Title: PC 17:0_16:1

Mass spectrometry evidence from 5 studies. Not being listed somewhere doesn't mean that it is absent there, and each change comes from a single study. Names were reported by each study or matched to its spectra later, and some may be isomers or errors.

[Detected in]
* MCF-7 cells (Homo sapiens): 1 study
* T-47D cells (Homo sapiens): 1 study
* A549 cells (Homo sapiens): 1 study
* bone marrow-derived macrophages (Mus musculus): 1 study
* spleen (Myotis lucifugus): 1 study
* spleen (Myotis lucifugus with Pseudogymnoascus destructans): 1 study
* white adipose tissue (Myotis lucifugus): 1 study

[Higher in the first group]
* TLR2 ligand (48 h) vs untreated — bone marrow-derived macrophages from male C57BL/6J mice — 2.9x (n=4)
* TLR3 ligand (48 h) vs untreated — bone marrow-derived macrophages from male C57BL/6J mice — 1.5x (n=4)
* TLR4 ligand (48 h) vs untreated — bone marrow-derived macrophages from male C57BL/6J mice — 2.5x (n=4)
* TLR7 ligand (48 h) vs untreated — bone marrow-derived macrophages from male C57BL/6J mice — 4.8x (n=4)
* TLR9 ligand (48 h) vs untreated — bone marrow-derived macrophages from male C57BL/6J mice — 5.3x (n=4)
* TLR2 ligand (24 h) vs untreated — bone marrow-derived macrophages differentiated in culture from C57BL/6J mice — 1.7x (n=4)
* TLR7 ligand (24 h) vs untreated — bone marrow-derived macrophages differentiated in culture from C57BL/6J mice — 2.2x (n=4)
* TLR9 ligand (24 h) vs untreated — bone marrow-derived macrophages differentiated in culture from C57BL/6J mice — 1.8x (n=4)
* TLR2 ligand (48 h) vs untreated — bone marrow-derived macrophages differentiated in culture from C57BL/6J mice — 3.3x (n=4); this study has 3 more such comparisons
* TLR2 ligand (48 h) vs untreated, wild type — bone marrow-derived macrophages from C57BL/6J mice — 3x (n=4)
* TLR4 ligand (48 h) vs untreated, wild type — bone marrow-derived macrophages from C57BL/6J mice — 2.5x (n=4)
* TLR2 ligand (48 h) vs untreated, TRIF knockout — bone marrow-derived macrophages from C57BL/6J mice — 3.2x (n=4)
* TLR3 ligand (48 h) vs untreated, TRIF knockout — bone marrow-derived macrophages from C57BL/6J mice — 2.5x (n=4)
* TLR4 ligand (48 h) vs untreated, TRIF knockout — bone marrow-derived macrophages from C57BL/6J mice — 3x (n=3)
* TLR2 ligand (48 h) vs untreated — bone marrow-derived macrophages from C57BL/6J mice — 3.3x (n=4)
* TLR4 ligand (48 h) vs untreated — bone marrow-derived macrophages from C57BL/6J mice — 3.1x (n=4)
* TLR7 ligand (48 h) vs untreated — bone marrow-derived macrophages from C57BL/6J mice — 3.9x (n=4)
* TLR9 ligand (48 h) vs untreated — bone marrow-derived macrophages from C57BL/6J mice — 3.5x (n=4)
* TLR4 ligand (48 h) vs untreated, in MyD88 knockout — bone marrow-derived macrophages from C57BL/6J mice — 2x (n=4)
* interferon-beta vs untreated — bone marrow-derived macrophages from C57BL/6J mice, wild-type — 1.9x (n=4)
* interferon-gamma vs untreated — bone marrow-derived macrophages from C57BL/6J mice, wild-type — 1.9x (n=4)
* TLR3 ligand vs untreated — bone marrow-derived macrophages from C57BL/6J mice, wild-type — 1.6x (n=4)
* TLR4 ligand vs untreated — bone marrow-derived macrophages from C57BL/6J mice, wild-type — 3.8x (n=4); this study has 4 more such comparisons
* palbociclib (200 nM, 7 days) vs DMSO — human T-47D breast cancer cells — 1.6x (n=4)

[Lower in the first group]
* acetylated LDL preload vs untreated — bone marrow-derived macrophages from male C57BL/6J mice — quantified only in untreated (n=4)